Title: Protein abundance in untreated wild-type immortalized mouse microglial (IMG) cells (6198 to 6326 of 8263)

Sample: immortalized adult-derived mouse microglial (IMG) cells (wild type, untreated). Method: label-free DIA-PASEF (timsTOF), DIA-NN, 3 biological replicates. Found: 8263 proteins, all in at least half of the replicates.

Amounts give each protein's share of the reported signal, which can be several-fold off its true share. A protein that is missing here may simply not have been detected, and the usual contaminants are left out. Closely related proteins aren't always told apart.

{"Rank": 6198, "Gene name": "Bend3", "Protein": "BEN domain-containing protein 3", "Amount (ppm)": 13, "Seen in": "3/3"}
{"Rank": 6199, "Gene name": "Haspin", "Protein": "Serine/threonine-protein kinase haspin", "Amount (ppm)": 13, "Seen in": "3/3"}
{"Rank": 6200, "Gene name": "Nkapd1", "Protein": "NKAP domain-containing 1", "Amount (ppm)": 13, "Seen in": "3/3"}
{"Rank": 6201, "Gene name": "Wdr53", "Protein": "WD repeat-containing protein 53", "Amount (ppm)": 13, "Seen in": "3/3"}
{"Rank": 6202, "Gene name": "Ldb1", "Protein": "LIM domain-binding protein 1", "Amount (ppm)": 13, "Seen in": "3/3"}
{"Rank": 6203, "Gene name": "Fbxo21", "Protein": "F-box only protein 21", "Amount (ppm)": 13, "Seen in": "3/3"}
{"Rank": 6204, "Gene name": "Cramp1", "Protein": "Protein cramped-like", "Amount (ppm)": 13, "Seen in": "3/3"}
{"Rank": 6205, "Gene name": "Commd7", "Protein": "COMM domain-containing protein 7", "Amount (ppm)": 13, "Seen in": "3/3"}
{"Rank": 6206, "Gene name": "Card11", "Protein": "Caspase recruitment domain-containing protein 11", "Amount (ppm)": 13, "Seen in": "3/3"}
{"Rank": 6207, "Gene name": "Kmt2d", "Protein": "Histone-lysine N-methyltransferase 2D", "Amount (ppm)": 13, "Seen in": "3/3"}
{"Rank": 6208, "Gene name": "Tle4", "Protein": "Transducin-like enhancer protein 4", "Amount (ppm)": 13, "Seen in": "3/3"}
{"Rank": 6209, "Gene name": "Cdk17", "Protein": "Cyclin-dependent kinase 17", "Amount (ppm)": 13, "Seen in": "3/3"}
{"Rank": 6210, "Gene name": "Dennd1a", "Protein": "DENN domain-containing protein 1A", "Amount (ppm)": 13, "Seen in": "3/3"}
{"Rank": 6211, "Gene name": "Pot1b", "Protein": "Protection of telomeres protein 1", "Amount (ppm)": 13, "Seen in": "3/3"}
{"Rank": 6212, "Gene name": "Elmo2", "Protein": "Engulfment and cell motility protein 2", "Amount (ppm)": 13, "Seen in": "3/3"}
{"Rank": 6213, "Gene name": "Tom1l2", "Protein": "TOM1-like protein 2", "Amount (ppm)": 13, "Seen in": "3/3"}
{"Rank": 6214, "Gene name": "Dip2a", "Protein": "Disco-interacting protein 2 homolog A", "Amount (ppm)": 13, "Seen in": "3/3"}
{"Rank": 6215, "Gene name": "Prkci", "Protein": "Protein kinase C iota type", "Amount (ppm)": 13, "Seen in": "3/3"}
{"Rank": 6216, "Gene name": "Lyrm4", "Protein": "LYR motif-containing protein 4", "Amount (ppm)": 13, "Seen in": "3/3"}
{"Rank": 6217, "Gene name": "Ca13", "Protein": "Carbonic anhydrase 13", "Amount (ppm)": 13, "Seen in": "3/3"}
{"Rank": 6218, "Gene name": "Fer", "Protein": "Tyrosine-protein kinase Fer", "Amount (ppm)": 13, "Seen in": "3/3"}
{"Rank": 6219, "Gene name": "Myl3", "Protein": "Myosin light chain 3", "Amount (ppm)": 13, "Seen in": "3/3"}
{"Rank": 6220, "Gene name": "Cdc42ep4", "Protein": "Cdc42 effector protein 4", "Amount (ppm)": 13, "Seen in": "3/3"}
{"Rank": 6221, "Gene name": "Spn", "Protein": "Leukosialin", "Amount (ppm)": 13, "Seen in": "3/3"}
{"Rank": 6222, "Gene name": "Timm10b", "Protein": "Mitochondrial import inner membrane translocase subunit Tim10 B", "Amount (ppm)": 13, "Seen in": "3/3"}
{"Rank": 6223, "Gene name": "Cd5", "Protein": "T-cell surface glycoprotein CD5", "Amount (ppm)": 13, "Seen in": "3/3"}
{"Rank": 6224, "Gene name": "Fam133b", "Protein": "Protein FAM133B", "Amount (ppm)": 13, "Seen in": "2/3"}
{"Rank": 6225, "Gene name": "Ago1", "Protein": "Protein argonaute-1", "Amount (ppm)": 13, "Seen in": "3/3"}
{"Rank": 6226, "Gene name": "Zbtb44", "Protein": "Zinc finger and BTB domain-containing protein 44", "Amount (ppm)": 13, "Seen in": "3/3"}
{"Rank": 6227, "Gene name": "Mthfs", "Protein": "5-formyltetrahydrofolate cyclo-ligase", "Amount (ppm)": 13, "Seen in": "3/3"}
{"Rank": 6228, "Gene name": "Twsg1", "Protein": "Twisted gastrulation protein homolog 1", "Amount (ppm)": 13, "Seen in": "3/3"}
{"Rank": 6229, "Gene name": "Cldnd1", "Protein": "Claudin domain-containing protein 1", "Amount (ppm)": 13, "Seen in": "3/3"}
{"Rank": 6230, "Gene name": "Bet1", "Protein": "BET1 homolog", "Amount (ppm)": 13, "Seen in": "3/3"}
{"Rank": 6231, "Gene name": "Timmdc1", "Protein": "Complex I assembly factor TIMMDC1, mitochondrial", "Amount (ppm)": 13, "Seen in": "3/3"}
{"Rank": 6232, "Gene name": "Slc26a2", "Protein": "Sulfate transporter", "Amount (ppm)": 13, "Seen in": "3/3"}
{"Rank": 6233, "Gene name": "Dcaf12", "Protein": "DDB1- and CUL4-associated factor 12", "Amount (ppm)": 13, "Seen in": "3/3"}
{"Rank": 6234, "Gene name": "Abhd17b", "Protein": "Alpha/beta hydrolase domain-containing protein 17B", "Amount (ppm)": 13, "Seen in": "3/3"}
{"Rank": 6235, "Gene name": "Mocos", "Protein": "Molybdenum cofactor sulfurase", "Amount (ppm)": 13, "Seen in": "3/3"}
{"Rank": 6236, "Gene name": "Mrm2", "Protein": "rRNA methyltransferase 2, mitochondrial", "Amount (ppm)": 13, "Seen in": "3/3"}
{"Rank": 6237, "Gene name": "Dennd4a", "Protein": "DENN/MADD domain-containing 4A", "Amount (ppm)": 13, "Seen in": "3/3"}
{"Rank": 6238, "Gene name": "Kdm5a", "Protein": "Lysine-specific demethylase 5A", "Amount (ppm)": 13, "Seen in": "3/3"}
{"Rank": 6239, "Gene name": "Cemip2", "Protein": "Cell surface hyaluronidase", "Amount (ppm)": 13, "Seen in": "3/3"}
{"Rank": 6240, "Gene name": "Ppcdc", "Protein": "Phosphopantothenoylcysteine decarboxylase", "Amount (ppm)": 13, "Seen in": "3/3"}
{"Rank": 6241, "Gene name": "Ccnb2", "Protein": "G2/mitotic-specific cyclin-B2", "Amount (ppm)": 13, "Seen in": "3/3"}
{"Rank": 6242, "Gene name": "Tp53rkb", "Protein": "EKC/KEOPS complex subunit Tp53rkb", "Amount (ppm)": 13, "Seen in": "3/3"}
{"Rank": 6243, "Gene name": "Mafk", "Protein": "Transcription factor MafK", "Amount (ppm)": 13, "Seen in": "3/3"}
{"Rank": 6244, "Gene name": "Agap1", "Protein": "Arf-GAP with GTPase, ANK repeat and PH domain-containing protein 1", "Amount (ppm)": 13, "Seen in": "3/3"}
{"Rank": 6245, "Gene name": "Spag5", "Protein": "Sperm-associated antigen 5", "Amount (ppm)": 13, "Seen in": "3/3"}
{"Rank": 6246, "Gene name": "Ubxn8", "Protein": "UBX domain-containing protein 8", "Amount (ppm)": 13, "Seen in": "3/3"}
{"Rank": 6247, "Gene name": "Znf143", "Protein": "Zinc finger protein 143", "Amount (ppm)": 13, "Seen in": "3/3"}
{"Rank": 6248, "Gene name": "Itpkb", "Protein": "Kinase", "Amount (ppm)": 13, "Seen in": "3/3"}
{"Rank": 6249, "Gene name": "B3GNT2", "Protein": "N-acetyllactosaminide beta-1,3-N-acetylglucosaminyltransferase 2", "Amount (ppm)": 13, "Seen in": "3/3"}
{"Rank": 6250, "Gene name": "Taf10", "Protein": "Transcription initiation factor TFIID subunit 10", "Amount (ppm)": 13, "Seen in": "3/3"}
{"Rank": 6251, "Gene name": "Tmem154", "Protein": "Transmembrane protein 154", "Amount (ppm)": 13, "Seen in": "3/3"}
{"Rank": 6252, "Gene name": "Rad54l2", "Protein": "Helicase ARIP4", "Amount (ppm)": 13, "Seen in": "3/3"}
{"Rank": 6253, "Gene name": "Tmem135", "Protein": "Transmembrane protein 135", "Amount (ppm)": 13, "Seen in": "3/3"}
{"Rank": 6254, "Gene name": "Il16", "Protein": "Pro-interleukin-16", "Amount (ppm)": 13, "Seen in": "3/3"}
{"Rank": 6255, "Gene name": "Zfp407", "Protein": "Zinc finger protein 407", "Amount (ppm)": 13, "Seen in": "3/3"}
{"Rank": 6256, "Gene name": "Pde2a", "Protein": "cGMP-dependent 3',5'-cyclic phosphodiesterase", "Amount (ppm)": 13, "Seen in": "3/3"}
{"Rank": 6257, "Gene name": "Kdm4a", "Protein": "Lysine-specific demethylase 4A", "Amount (ppm)": 13, "Seen in": "3/3"}
{"Rank": 6258, "Gene name": "Lage3", "Protein": "EKC/KEOPS complex subunit Lage3", "Amount (ppm)": 13, "Seen in": "3/3"}
{"Rank": 6259, "Gene name": "Tbc1d2", "Protein": "TBC1 domain family member 2A", "Amount (ppm)": 13, "Seen in": "3/3"}
{"Rank": 6260, "Gene name": "Arnt", "Protein": "Aryl hydrocarbon receptor nuclear translocator", "Amount (ppm)": 13, "Seen in": "3/3"}
{"Rank": 6261, "Gene name": "Lrp5", "Protein": "Low-density lipoprotein receptor-related protein 5", "Amount (ppm)": 13, "Seen in": "3/3"}
{"Rank": 6262, "Gene name": "Drosha", "Protein": "Ribonuclease 3", "Amount (ppm)": 13, "Seen in": "3/3"}
{"Rank": 6263, "Gene name": "Dph3", "Protein": "Diphthamide biosynthesis protein 3", "Amount (ppm)": 13, "Seen in": "3/3"}
{"Rank": 6264, "Gene name": "Jarid2", "Protein": "Protein Jumonji", "Amount (ppm)": 13, "Seen in": "3/3"}
{"Rank": 6265, "Gene name": "Dennd2d", "Protein": "DENN domain-containing protein 2D", "Amount (ppm)": 13, "Seen in": "3/3"}
{"Rank": 6266, "Gene name": "Clec5a", "Protein": "C-type lectin domain family 5 member A", "Amount (ppm)": 13, "Seen in": "3/3"}
{"Rank": 6267, "Gene name": "Rex1bd", "Protein": "Required for excision 1-B domain-containing protein", "Amount (ppm)": 13, "Seen in": "3/3"}
{"Rank": 6268, "Gene name": "Ndufb5", "Protein": "NADH dehydrogenase [ubiquinone] 1 beta subcomplex subunit 5, mitochondrial", "Amount (ppm)": 13, "Seen in": "3/3"}
{"Rank": 6269, "Gene name": "Pdlim2", "Protein": "PDZ and LIM domain protein 2", "Amount (ppm)": 13, "Seen in": "3/3"}
{"Rank": 6270, "Gene name": "Mtres1", "Protein": "Mitochondrial transcription rescue factor 1", "Amount (ppm)": 13, "Seen in": "3/3"}
{"Rank": 6271, "Gene name": "Nsmaf", "Protein": "Protein FAN", "Amount (ppm)": 13, "Seen in": "3/3"}
{"Rank": 6272, "Gene name": "Ferry3", "Protein": "FERRY endosomal RAB5 effector complex subunit 3", "Amount (ppm)": 13, "Seen in": "3/3"}
{"Rank": 6273, "Gene name": "Gatc", "Protein": "Glutamyl-tRNA(Gln) amidotransferase subunit C, mitochondrial", "Amount (ppm)": 13, "Seen in": "3/3"}
{"Rank": 6274, "Gene name": "Ndufb6", "Protein": "NADH dehydrogenase [ubiquinone] 1 beta subcomplex subunit 6", "Amount (ppm)": 13, "Seen in": "3/3"}
{"Rank": 6275, "Gene name": "Ttc3", "Protein": "E3 ubiquitin-protein ligase TTC3", "Amount (ppm)": 13, "Seen in": "3/3"}
{"Rank": 6276, "Gene name": "Senp8", "Protein": "Sentrin-specific protease 8", "Amount (ppm)": 13, "Seen in": "3/3"}
{"Rank": 6277, "Gene name": "Rnf5", "Protein": "E3 ubiquitin-protein ligase RNF5", "Amount (ppm)": 13, "Seen in": "3/3"}
{"Rank": 6278, "Gene name": "Nprl2", "Protein": "GATOR1 complex protein NPRL2", "Amount (ppm)": 12, "Seen in": "3/3"}
{"Rank": 6279, "Gene name": "Dpep2", "Protein": "Dipeptidase 2", "Amount (ppm)": 12, "Seen in": "3/3"}
{"Rank": 6280, "Gene name": "Pex2", "Protein": "Peroxin-2", "Amount (ppm)": 12, "Seen in": "3/3"}
{"Rank": 6281, "Gene name": "Stk11", "Protein": "Serine/threonine-protein kinase STK11", "Amount (ppm)": 12, "Seen in": "3/3"}
{"Rank": 6282, "Gene name": "Sp140", "Protein": "Sp140 nuclear body protein", "Amount (ppm)": 12, "Seen in": "3/3"}
{"Rank": 6283, "Gene name": "Znf768", "Protein": "Zinc finger protein 768", "Amount (ppm)": 12, "Seen in": "3/3"}
{"Rank": 6284, "Gene name": "Wrap73", "Protein": "WD repeat-containing protein WRAP73", "Amount (ppm)": 12, "Seen in": "3/3"}
{"Rank": 6285, "Gene name": "Zfp715", "Protein": "Zinc finger protein 715", "Amount (ppm)": 12, "Seen in": "3/3"}
{"Rank": 6286, "Gene name": "Kdm2b", "Protein": "Lysine-specific demethylase 2B", "Amount (ppm)": 12, "Seen in": "3/3"}
{"Rank": 6287, "Gene name": "Cox10", "Protein": "Protoheme IX farnesyltransferase, mitochondrial", "Amount (ppm)": 12, "Seen in": "3/3"}
{"Rank": 6288, "Gene name": "Nde1", "Protein": "Nuclear distribution protein nudE homolog 1", "Amount (ppm)": 12, "Seen in": "3/3"}
{"Rank": 6289, "Gene name": "Plau", "Protein": "Urokinase-type plasminogen activator", "Amount (ppm)": 12, "Seen in": "3/3"}
{"Rank": 6290, "Gene name": "Kcnj2", "Protein": "Inward rectifier potassium channel 2", "Amount (ppm)": 12, "Seen in": "3/3"}
{"Rank": 6291, "Gene name": "rp9", "Protein": "Retinitis pigmentosa 9 protein homolog", "Amount (ppm)": 12, "Seen in": "3/3"}
{"Rank": 6292, "Gene name": "Dnaaf2", "Protein": "Protein kintoun", "Amount (ppm)": 12, "Seen in": "3/3"}
{"Rank": 6293, "Gene name": "Fam117b", "Protein": "Protein FAM117B", "Amount (ppm)": 12, "Seen in": "3/3"}
{"Rank": 6294, "Gene name": "Cenpl", "Protein": "Centromere protein L", "Amount (ppm)": 12, "Seen in": "3/3"}
{"Rank": 6295, "Gene name": "Phactr4", "Protein": "Phosphatase and actin regulator 4", "Amount (ppm)": 12, "Seen in": "3/3"}
{"Rank": 6296, "Gene name": "Wdcp", "Protein": "WD repeat and coiled-coil-containing protein", "Amount (ppm)": 12, "Seen in": "3/3"}
{"Rank": 6297, "Gene name": "Zfp809", "Protein": "Zinc finger protein 809", "Amount (ppm)": 12, "Seen in": "3/3"}
{"Rank": 6298, "Gene name": "Clip2", "Protein": "CAP-Gly domain-containing linker protein 2", "Amount (ppm)": 12, "Seen in": "3/3"}
{"Rank": 6299, "Gene name": "Rab20", "Protein": "Ras-related protein Rab-20", "Amount (ppm)": 12, "Seen in": "3/3"}
{"Rank": 6300, "Gene name": "Arhgap35", "Protein": "Rho GTPase-activating protein 35", "Amount (ppm)": 12, "Seen in": "3/3"}
{"Rank": 6301, "Gene name": "Polr2m", "Protein": "DNA-directed RNA polymerase II subunit GRINL1A", "Amount (ppm)": 12, "Seen in": "3/3"}
{"Rank": 6302, "Gene name": "Slc25a25", "Protein": "Mitochondrial adenyl nucleotide antiporter SLC25A25", "Amount (ppm)": 12, "Seen in": "3/3"}
{"Rank": 6303, "Gene name": "Map2k5", "Protein": "Dual specificity mitogen-activated protein kinase kinase 5", "Amount (ppm)": 12, "Seen in": "3/3"}
{"Rank": 6304, "Gene name": "Slc2a3", "Protein": "Solute carrier family 2, facilitated glucose transporter member 3", "Amount (ppm)": 12, "Seen in": "3/3"}
{"Rank": 6305, "Gene name": "Brf1", "Protein": "Transcription factor IIIB 90 kDa subunit", "Amount (ppm)": 12, "Seen in": "3/3"}
{"Rank": 6306, "Gene name": "Ankrd49", "Protein": "Ankyrin repeat domain-containing protein 49", "Amount (ppm)": 12, "Seen in": "3/3"}
{"Rank": 6307, "Gene name": "Fam3a", "Protein": "Protein FAM3A", "Amount (ppm)": 12, "Seen in": "3/3"}
{"Rank": 6308, "Gene name": "Zfyve27", "Protein": "Protrudin", "Amount (ppm)": 12, "Seen in": "3/3"}
{"Rank": 6309, "Gene name": "Xiap", "Protein": "E3 ubiquitin-protein ligase XIAP", "Amount (ppm)": 12, "Seen in": "3/3"}
{"Rank": 6310, "Gene name": "Baz2b", "Protein": "Bromodomain adjacent to zinc finger domain protein 2B", "Amount (ppm)": 12, "Seen in": "3/3"}
{"Rank": 6311, "Gene name": "Cox11", "Protein": "Cytochrome c oxidase assembly protein COX11, mitochondrial", "Amount (ppm)": 12, "Seen in": "3/3"}
{"Rank": 6312, "Gene name": "Hvcn1", "Protein": "Voltage-gated hydrogen channel 1", "Amount (ppm)": 12, "Seen in": "3/3"}
{"Rank": 6313, "Gene name": "Rangrf", "Protein": "Ran guanine nucleotide release factor", "Amount (ppm)": 12, "Seen in": "3/3"}
{"Rank": 6314, "Gene name": "Cep290", "Protein": "Centrosomal protein of 290 kDa", "Amount (ppm)": 12, "Seen in": "3/3"}
{"Rank": 6315, "Gene name": "Tbp", "Protein": "TATA-box-binding protein", "Amount (ppm)": 12, "Seen in": "3/3"}
{"Rank": 6316, "Gene name": "Mtfp1", "Protein": "Mitochondrial fission process protein 1", "Amount (ppm)": 12, "Seen in": "3/3"}
{"Rank": 6317, "Gene name": "Gsta3", "Protein": "Glutathione S-transferase A3", "Amount (ppm)": 12, "Seen in": "3/3"}
{"Rank": 6318, "Gene name": "Blnk", "Protein": "B-cell linker protein", "Amount (ppm)": 12, "Seen in": "3/3"}
{"Rank": 6319, "Gene name": "Mtrf1", "Protein": "Peptide chain release factor 1, mitochondrial", "Amount (ppm)": 12, "Seen in": "3/3"}
{"Rank": 6320, "Gene name": "Dcp2", "Protein": "m7GpppN-mRNA hydrolase", "Amount (ppm)": 12, "Seen in": "3/3"}
{"Rank": 6321, "Gene name": "Gemin8", "Protein": "Gem-associated protein 8", "Amount (ppm)": 12, "Seen in": "3/3"}
{"Rank": 6322, "Gene name": "Il6ra", "Protein": "Interleukin-6 receptor subunit alpha", "Amount (ppm)": 12, "Seen in": "3/3"}
{"Rank": 6323, "Gene name": "Ccdc186", "Protein": "Coiled-coil domain-containing protein 186", "Amount (ppm)": 12, "Seen in": "3/3"}
{"Rank": 6324, "Gene name": "Ncoa2", "Protein": "Nuclear receptor coactivator 2", "Amount (ppm)": 12, "Seen in": "3/3"}
{"Rank": 6325, "Gene name": "Tanc1", "Protein": "Protein TANC1", "Amount (ppm)": 12, "Seen in": "3/3"}
{"Rank": 6326, "Gene name": "Usp45", "Protein": "Ubiquitin carboxyl-terminal hydrolase 45", "Amount (ppm)": 12, "Seen in": "3/3"}